## Tns2 (Tensin 2), Rattus norvegicus

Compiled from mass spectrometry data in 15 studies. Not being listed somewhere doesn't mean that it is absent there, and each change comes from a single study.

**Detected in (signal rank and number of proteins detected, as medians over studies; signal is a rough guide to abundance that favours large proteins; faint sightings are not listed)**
• glomerulus	no. 540 of 6200 (1 study)
• INS-1E cells	no. 1200 of 10000 (1 study)
• kidney tubules	no. 1800 of 5900 (1 study)
• heart	no. 2000 of 6400 (3 studies, 1900 to 2300)
• bone marrow mesenchymal stromal cells	no. 2500 of 7300 (1 study)
• heart left ventricle	no. 2000 of 3400 (1 study)
• kidney	no. 3100 of 7600 (2 studies, 2800 to 3400)
• RCS cells	no. 2100 of 3400 (1 study)
• left atrium	no. 2800 of 5600 (1 study)
• right atrium	no. 2900 of 5700 (1 study)
• left ventricle	no. 2800 of 5400 (1 study)
• liver	no. 3000 of 5900 (2 studies, 3000 to 3100)
• right ventricle	no. 2900 of 5300 (1 study)
• trigeminal ganglion	no. 2800 of 4800 (1 study)
• cerebellar white matter	no. 3300 of 4900 (1 study)
• spinal cord	no. 4100 of 7100 (1 study)

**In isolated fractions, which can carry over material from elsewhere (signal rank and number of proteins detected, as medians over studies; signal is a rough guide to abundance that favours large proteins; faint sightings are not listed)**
• INS-1E cells, cytoplasm	no. 770 of 6800 (1 study)
• INS-1E cells, membranes	no. 1200 of 9300 (1 study)
• INS-1E cells, nucleus	no. 2700 of 9300 (1 study)

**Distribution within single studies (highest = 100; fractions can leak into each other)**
• fractions of INS-1E cells: cytoplasm 100, membranes 43, whole 41, nucleus 15

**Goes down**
• 3 days of differentiation vs undifferentiated myoblasts [membrane-enriched fraction of rat L6 myoblast cell line differentiated into myotubes]: 1.3× (n=3)
• 7-day myotubes vs undifferentiated myoblasts [membrane-enriched fraction of rat L6 myoblast cell line differentiated into myotubes]: 1.4× (n=3)

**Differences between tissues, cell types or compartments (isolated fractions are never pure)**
• cytoplasm vs total lysate [Rattus norvegicus INS-1E cells]: 1.7× higher (n=3)
• nucleus vs total lysate [Rattus norvegicus INS-1E cells]: 3× lower (n=3)
• tubules vs glomeruli, after ex vivo perifusion [Rattus norvegicus]: 5.6× lower (n=3)